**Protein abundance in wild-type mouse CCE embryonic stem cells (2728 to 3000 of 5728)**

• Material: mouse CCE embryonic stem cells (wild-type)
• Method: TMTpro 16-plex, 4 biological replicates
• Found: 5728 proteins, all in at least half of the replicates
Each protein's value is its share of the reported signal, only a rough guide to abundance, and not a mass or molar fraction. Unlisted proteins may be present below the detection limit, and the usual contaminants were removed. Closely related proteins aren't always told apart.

7-dehydrocholesterol reductase (Dhcr7): 26 ppm; Misshapen-like kinase 1 (Mink1): 26 ppm; Double-stranded RNA-specific adenosine deaminase (Adar): 26 ppm; Rac GTPase-activating protein 1 (Racgap1): 26 ppm; Ribosome biogenesis protein BOP1 (Bop1): 26 ppm; Large ribosomal subunit protein uL10m (Mrpl10): 26 ppm; Small integral membrane protein 12 (Smim12): 26 ppm; Dolichyl-diphosphooligosaccharide--protein glycosyltransferase subunit DAD1 (Dad1): 26 ppm; Protein arginine N-methyltransferase 9 (Prmt9): 26 ppm; EARP and GARP complex-interacting protein 1 (Eipr1): 26 ppm; NADH dehydrogenase [ubiquinone] 1 beta subcomplex subunit 7 (Ndufb7): 26 ppm; Oxysterol-binding protein-related protein 8 (Osbpl8): 26 ppm; NADH dehydrogenase [ubiquinone] iron-sulfur protein 5 (Ndufs5): 26 ppm.
Cell division cycle protein 23 homolog (Cdc23): 26 ppm; NADH dehydrogenase [ubiquinone] 1 alpha subcomplex subunit 2 (Ndufa2): 26 ppm; Evolutionarily conserved signaling intermediate in Toll pathway, mitochondrial (Ecsit): 26 ppm; Probable ATP-dependent RNA helicase DDX47 (Ddx47): 26 ppm; Bromodomain-containing protein 8 (Brd8): 25 ppm; Zinc finger and SCAN domain-containing protein 21 (Zscan21): 25 ppm; Tetratricopeptide repeat protein 39B (Ttc39b): 25 ppm; SWI/SNF-related matrix-associated actin-dependent regulator of chromatin subfamily D member 3 (Smarcd3): 25 ppm; Arfaptin-1 (Arfip1): 25 ppm; DNA repair protein RAD51 homolog 1 (Rad51): 25 ppm; [F-actin]-monooxygenase MICAL3 (Mical3): 25 ppm; Coiled-coil domain-containing protein 117 (Ccdc117): 25 ppm; Replication termination factor 2 (Rtf2): 25 ppm.
Mitochondrial assembly of ribosomal large subunit protein 1 (Malsu1): 25 ppm; Ubiquitin carboxyl-terminal hydrolase 24 (Usp24): 25 ppm; Phosphoglucomutase-1 (Pgm1): 25 ppm; Retroelement silencing factor 1 (Resf1): 25 ppm; Conserved oligomeric Golgi complex subunit 1 (Cog1): 25 ppm; Mitogen-activated protein kinase 7 (Mapk7): 25 ppm; UDP-N-acetylhexosamine pyrophosphorylase (Uap1): 25 ppm; PCNA-associated factor (Pclaf): 25 ppm; Peroxisomal carnitine O-octanoyltransferase (Crot): 25 ppm; Target of rapamycin complex subunit LST8 (Mlst8): 25 ppm; Protein Jumonji (Jarid2): 25 ppm; Insulin-like growth factor-binding protein 4 (Igfbp4): 25 ppm; Leucine-rich repeat and WD repeat-containing protein 1 (LRWD1): 25 ppm.
SKA complex subunit 1 (Ska1): 25 ppm; Mediator of RNA polymerase II transcription subunit 25 (Med25): 25 ppm; Protein MON2 homolog (Mon2): 25 ppm; Abl interactor 1 (Abi1): 25 ppm; Regulation of nuclear pre-mRNA domain-containing protein 1A (Rprd1a): 25 ppm; NHL repeat-containing protein 2 (Nhlrc2): 25 ppm; Phosphatidylinositol-3-phosphate phosphatase MTMR7 (Mtmr7): 25 ppm; Ras-related protein Rab-31 (Rab31): 25 ppm; Heme A synthase COX15 (Cox15): 25 ppm; Phosphatidylinositol-3,5-bisphosphate 3-phosphatase MTMR2 (Mtmr2): 25 ppm; DNA polymerase epsilon subunit 3 (Pole3): 25 ppm; RNA-binding motif, single-stranded-interacting protein 2 (Rbms2): 25 ppm; Leucyl-cystinyl aminopeptidase (Lnpep): 25 ppm.
Nucleolar and spindle-associated protein 1 (Nusap1): 25 ppm; Erlin-1 (Erlin1): 25 ppm; BRISC and BRCA1-A complex member 2 (Babam2): 25 ppm; Actin-related protein 10 (Actr10): 25 ppm; Translocon-associated protein subunit gamma (Ssr3): 25 ppm; Dolichyl-diphosphooligosaccharide--protein glycosyltransferase subunit TUSC3 (Tusc3): 25 ppm; Cilia- and flagella-associated protein 20 (Cfap20): 25 ppm; CCR4-NOT transcription complex subunit 11 (Cnot11): 25 ppm; Histone acetyltransferase p300 (Ep300): 25 ppm; Actin-related protein 2/3 complex subunit 5 (Arpc5): 25 ppm; RING finger and CHY zinc finger domain-containing protein 1 (Rchy1): 25 ppm; Ubiquitin-like protein 5 (Ubl5): 25 ppm; RNA-binding protein 42 (Rbm42): 25 ppm.
ATP synthase mitochondrial F1 complex assembly factor 1 (Atpaf1): 25 ppm; Activating signal cointegrator 1 (Trip4): 25 ppm; Ester hydrolase C11orf54 homolog (Q91V76): 25 ppm; Delta-aminolevulinic acid dehydratase (Alad): 24 ppm; 5-aminolevulinate synthase, non-specific, mitochondrial (Alas1): 24 ppm; Vesicle-associated membrane protein 3 (Vamp3): 24 ppm; F-BAR domain only protein 2 (Fcho2): 24 ppm; Translation machinery-associated protein 16 (Tma16): 24 ppm; Nidogen-2 (Nid2): 24 ppm; Bifunctional UDP-N-acetylglucosamine 2-epimerase/N-acetylmannosamine kinase (Gne): 24 ppm; Cell surface hyaluronidase (Cemip2): 24 ppm; Queuine tRNA-ribosyltransferase catalytic subunit 1 (Qtrt1): 24 ppm; Rho GTPase-activating protein 5 (Arhgap5): 24 ppm.
Protein VAC14 homolog (Vac14): 24 ppm; Damage-control phosphatase ARMT1 (Armt1): 24 ppm; Disabled homolog 2-interacting protein (Dab2ip): 24 ppm; Pre-mRNA-splicing regulator WTAP (Wtap): 24 ppm; DIS3-like exonuclease 2 (Dis3l2): 24 ppm; Sorting nexin-17 (Snx17): 24 ppm; Ubiquitin-fold modifier 1 (Ufm1): 24 ppm; Armadillo repeat-containing protein 1 (Armc1): 24 ppm; Histone deacetylase complex subunit SAP30 (Sap30): 24 ppm; Ensconsin (Map7): 24 ppm; Neuron navigator 1 (Nav1): 24 ppm; Myeloid-associated differentiation marker (Myadm): 24 ppm; Ribonuclease P protein subunit p30 (Rpp30): 24 ppm.
Ergosterol biosynthetic protein 28 homolog (Erg28): 24 ppm; Autophagy-related protein 16-1 (Atg16l1): 24 ppm; FK506-binding protein-like (Fkbpl): 24 ppm; Translocation protein SEC63 homolog (Sec63): 24 ppm; Transforming growth factor beta regulator 1 (Tbrg1): 24 ppm; ATP-dependent RNA helicase SUPV3L1, mitochondrial (Supv3l1): 24 ppm; Transcription factor 20 (Tcf20): 24 ppm; Vacuolar protein sorting-associated protein VTA1 homolog (Vta1): 24 ppm; Programmed cell death protein 4 (Pdcd4): 24 ppm; Prenylated Rab acceptor protein 1 (Rabac1): 24 ppm; ATPase WRNIP1 (Wrnip1): 24 ppm; Breast cancer type 2 susceptibility protein homolog (Brca2): 24 ppm; Acyl-coenzyme A thioesterase 2, mitochondrial (Acot2): 24 ppm.
Ras-related protein R-Ras (Rras): 24 ppm; RNA-binding protein 45 (Rbm45): 24 ppm; Transducin beta-like protein 2 (Tbl2): 24 ppm; Aspartyl/asparaginyl beta-hydroxylase (Asph): 24 ppm; Histone-lysine N-methyltransferase EHMT2 (Ehmt2): 24 ppm; Glycerol-3-phosphate dehydrogenase 1-like protein (Gpd1l): 24 ppm; 55 kDa erythrocyte membrane protein (Mpp1): 24 ppm; LIM domain and actin-binding protein 1 (Lima1): 24 ppm; Holliday junction recognition protein (Hjurp): 24 ppm; Rho-related GTP-binding protein RhoQ (Rhoq): 24 ppm; AT-rich interactive domain-containing protein 1B (Arid1b): 24 ppm; 2',3'-cyclic-nucleotide 3'-phosphodiesterase (Cnp): 24 ppm; GON-4-like protein (Gon4l): 24 ppm.
Long-chain fatty acid transport protein 3 (Slc27a3): 24 ppm; Nuclear pore membrane glycoprotein 210 (Nup210): 24 ppm; Pre-mRNA-processing factor 40 homolog B (Prpf40b): 24 ppm; MAP/microtubule affinity-regulating kinase 3 (Mark3): 24 ppm; Histone-lysine N-methyltransferase, H3 lysine-36 specific (Nsd1): 24 ppm; Germinal-center associated nuclear protein (Mcm3ap): 24 ppm; Polymerase delta-interacting protein 3 (Poldip3): 24 ppm; Mitochondrial mRNA pseudouridine synthase Rpusd3 (Rpusd3): 24 ppm; Nuclear distribution protein nudE homolog 1 (Nde1): 24 ppm; Citramalyl-CoA lyase, mitochondrial (Clybl): 24 ppm; Opioid growth factor receptor (Ogfr): 24 ppm; Serine/threonine-protein kinase A-Raf (Araf): 24 ppm; Erlin-2 (Erlin2): 24 ppm.
Thioredoxin-interacting protein (Txnip): 24 ppm; SEC14-like protein 1 (Sec14l1): 24 ppm; YEATS domain-containing protein 4 (Yeats4): 24 ppm; Aminopeptidase N (Anpep): 24 ppm; Splicing regulator ARVCF (Arvcf): 24 ppm; Histone lysine acetyltransferase CREBBP (Crebbp): 24 ppm; Charged multivesicular body protein 1B2 (Chmp1b2): 24 ppm; Tyrosine-protein kinase CSK (Csk): 24 ppm; Abl interactor 2 (Abi2): 24 ppm; DNA replication complex GINS protein PSF1 (Gins1): 23 ppm; Zinc finger CCCH domain-containing protein 14 (Zc3h14): 23 ppm; Kelch repeat and BTB domain-containing protein 11 (Kbtbd11): 23 ppm; Exocyst complex component 4 (Exoc4): 23 ppm.
Prolyl 3-hydroxylase 1 (P3h1): 23 ppm; Tetratricopeptide repeat protein 27 (Ttc27): 23 ppm; Fibrous sheath-interacting protein 2 (Fsip2): 23 ppm; Platelet endothelial cell adhesion molecule (Pecam1): 23 ppm; Geranylgeranyl transferase type-2 subunit beta (Rabggtb): 23 ppm; WASH complex subunit 1 (Washc1): 23 ppm; Muskelin (Mkln1): 23 ppm; Replication protein A 14 kDa subunit (Rpa3): 23 ppm; Heme oxygenase 2 (Hmox2): 23 ppm; Cdc42-interacting protein 4 (Trip10): 23 ppm; RanBP-type and C3HC4-type zinc finger-containing protein 1 (Rbck1): 23 ppm; N-acylglucosamine 2-epimerase (Renbp): 23 ppm; Tetratricopeptide repeat protein 5 (Ttc5): 23 ppm.
Regulation of nuclear pre-mRNA domain-containing protein 1B (Rprd1b): 23 ppm; Proline dehydrogenase 1, mitochondrial (Prodh): 23 ppm; Regulatory-associated protein of mTOR (Rptor): 23 ppm; Eukaryotic translation initiation factor 1b (Eif1b): 23 ppm; Cytochrome c, somatic (Cycs): 23 ppm; Large ribosomal subunit protein mL64 (Gadd45gip1): 23 ppm; Negative elongation factor B (Nelfb): 23 ppm; Dynein axonemal assembly factor 10 (Dnaaf10): 23 ppm; Mediator of RNA polymerase II transcription subunit 8 (Med8): 23 ppm; Deoxyribose-phosphate aldolase (Dera): 23 ppm; Casein kinase I isoform epsilon (Csnk1e): 23 ppm; Katanin p60 ATPase-containing subunit A1 (Katna1): 23 ppm; Serine/threonine-protein phosphatase 2A 56 kDa regulatory subunit epsilon isoform (Ppp2r5e): 23 ppm.
Mannose-6-phosphate isomerase (Mpi): 23 ppm; Metaxin-2 (Mtx2): 23 ppm; Large ribosomal subunit protein uL30m (Mrpl30): 23 ppm; CDKN2A-interacting protein (Cdkn2aip): 23 ppm; Charged multivesicular body protein 7 (Chmp7): 23 ppm; [F-actin]-monooxygenase MICAL1 (Mical1): 23 ppm; Transport and Golgi organization protein 6 homolog (Tango6): 23 ppm; PDZ and LIM domain protein 7 (Pdlim7): 23 ppm; SLIT-ROBO Rho GTPase-activating protein 2 (Srgap2): 23 ppm; Dimethyladenosine transferase (Dimt1): 23 ppm; Ubiquitin-like protein NEDD8 (Nedd8): 23 ppm; Exocyst complex component 3 (Exoc3): 23 ppm; Heterochromatin protein 1-binding protein 3 (Hp1bp3): 23 ppm.
Ribosome production factor 2 homolog (Rpf2): 23 ppm; Alpha-adducin (Add1): 23 ppm; Homologous-pairing protein 2 homolog (Psmc3ip): 23 ppm; KN motif and ankyrin repeat domain-containing protein 2 (Kank2): 23 ppm; DNA-directed RNA polymerases I and III subunit RPAC2 (Polr1d): 23 ppm; DNA-dependent protein kinase catalytic subunit (Prkdc): 23 ppm; Tumor protein p53-inducible protein 11 (Trp53i11): 22 ppm; Mediator of RNA polymerase II transcription subunit 17 (Med17): 22 ppm; Aflatoxin B1 aldehyde reductase member 2 (Akr7a2): 22 ppm; Arpin (Arpin): 22 ppm; TRIO and F-actin-binding protein (Triobp): 22 ppm; SURP and G-patch domain-containing protein 1 (Sugp1): 22 ppm; DNA polymerase subunit gamma-1 (Polg): 22 ppm.
Lysosome-associated membrane glycoprotein 2 (Lamp2): 22 ppm; ADP-ribosylation factor-like protein 2 (Arl2): 22 ppm; Cysteine desulfurase (Nfs1): 22 ppm; Nipped-B-like protein (Nipbl): 22 ppm; ARF GTPase-activating protein GIT2 (Git2): 22 ppm; Casein kinase I isoform delta (Csnk1d): 22 ppm; N-alpha-acetyltransferase 11 (Naa11): 22 ppm; m7GpppN-mRNA hydrolase (Dcp2): 22 ppm; Fatty acid-binding protein 5 (Fabp5): 22 ppm; Coiled-coil and C2 domain-containing protein 1A (Cc2d1a): 22 ppm; Methylthioribulose-1-phosphate dehydratase (Apip): 22 ppm; Mitochondrial import inner membrane translocase subunit Tim21 (Timm21): 22 ppm; SPARC (Sparc): 22 ppm.
ADP-ribosylation factor-like protein 6-interacting protein 1 (Arl6ip1): 22 ppm; MAP7 domain-containing protein 1 (Map7d1): 22 ppm; Serine/threonine-protein kinase N2 (Pkn2): 22 ppm; Small ribosomal subunit protein uS10m (Mrps10): 22 ppm; Sperm-associated antigen 5 (Spag5): 22 ppm; Krueppel-like factor 3 (Klf3): 22 ppm; Glia maturation factor gamma (Gmfg): 22 ppm; Serine/threonine-protein phosphatase 2A 56 kDa regulatory subunit gamma isoform (Ppp2r5c): 22 ppm; HAUS augmin-like complex subunit 1 (Haus1): 22 ppm; Reticulocalbin-2 (Rcn2): 22 ppm; Ubiquitin-like protein 7 (Ubl7): 22 ppm; Transcription elongation factor SPT4-A (Supt4h1a): 22 ppm; Adaptin ear-binding coat-associated protein 2 (Necap2): 22 ppm.
Acyl-coenzyme A thioesterase 8 (Acot8): 22 ppm; Coiled-coil domain-containing protein 9 (Ccdc9): 22 ppm; Vesicle transport protein SEC20 (Bnip1): 22 ppm; DNA topoisomerase 2-binding protein 1 (Topbp1): 22 ppm; Cytospin-A (Specc1l): 22 ppm; Sigma non-opioid intracellular receptor 1 (Sigmar1): 22 ppm; Dematin (Dmtn): 22 ppm; Intermembrane lipid transfer protein VPS13C (Vps13c): 22 ppm; GRIP and coiled-coil domain-containing protein 2 (Gcc2): 22 ppm; Polyhomeotic-like protein 1 (Phc1): 22 ppm; Phosphatidylinositol 3-kinase regulatory subunit beta (Pik3r2): 22 ppm; Nonsense-mediated mRNA decay factor SMG8 (Smg8): 22 ppm; NADH dehydrogenase [ubiquinone] 1 beta subcomplex subunit 4 (Ndufb4): 22 ppm.
Alpha-galactosidase A (Gla): 22 ppm; Semaphorin-4B (Sema4b): 22 ppm; Branched-chain alpha-ketoacid dehydrogenase kinase (Bckdk): 22 ppm; Cell division cycle-associated protein 2 (Cdca2): 22 ppm; Endophilin-B1 (Sh3glb1): 22 ppm; Cytochrome c oxidase subunit 6B1 (Cox6b1): 22 ppm; E3 SUMO-protein ligase PIAS2 (Pias2): 22 ppm; Trafficking protein particle complex subunit 13 (Trappc13): 22 ppm; Anaphase-promoting complex subunit 4 (Anapc4): 22 ppm; FK506-binding protein 15 (Fkbp15): 22 ppm; U3 small nucleolar RNA-associated protein 15 homolog (Utp15): 22 ppm; Acylglycerol kinase, mitochondrial (Agk): 22 ppm; MAP kinase-activated protein kinase 5 (Mapkapk5): 22 ppm.
Tripeptidyl-peptidase 1 (Tpp1): 22 ppm; Adenylyltransferase and sulfurtransferase MOCS3 (Mocs3): 22 ppm; Guanine nucleotide-binding protein-like 3-like protein (Gnl3l): 22 ppm; 3-mercaptopyruvate sulfurtransferase (Mpst): 22 ppm; Prolyl-tRNA synthetase associated domain-containing protein 1 (Prorsd1): 22 ppm; Large ribosomal subunit protein mL62 (Mrpl58): 22 ppm; Serine/threonine-protein kinase 3 (Stk3): 21 ppm; Myosin phosphatase Rho-interacting protein (Mprip): 21 ppm; Eukaryotic translation initiation factor 4E transporter (Eif4enif1): 21 ppm; Succinate-semialdehyde dehydrogenase, mitochondrial (Aldh5a1): 21 ppm; Arf-GAP with Rho-GAP domain, ANK repeat and PH domain-containing protein 1 (Arap1): 21 ppm; WD repeat-containing protein 75 (Wdr75): 21 ppm; DNA repair protein XRCC1 (Xrcc1): 21 ppm.
Solute carrier family 12 member 4 (Slc12a4): 21 ppm; DNA polymerase zeta catalytic subunit (Rev3l): 21 ppm; Cohesin subunit SA-2 (Stag2): 21 ppm; Survival motor neuron protein (Smn1): 21 ppm; Transformation/transcription domain-associated protein (Trrap): 21 ppm; MARCKS-related protein (Marcksl1): 21 ppm; CCR4-NOT transcription complex subunit 8 (Cnot8): 21 ppm; Plakophilin-4 (Pkp4): 21 ppm; Surfeit locus protein 1 (Surf1): 21 ppm; Protein HTATIP2 (Htatip2): 21 ppm; RNA-binding protein Ro60 (RO60): 21 ppm; Adipocyte plasma membrane-associated protein (Apmap): 21 ppm; Elongator complex protein 6 (Elp6): 21 ppm.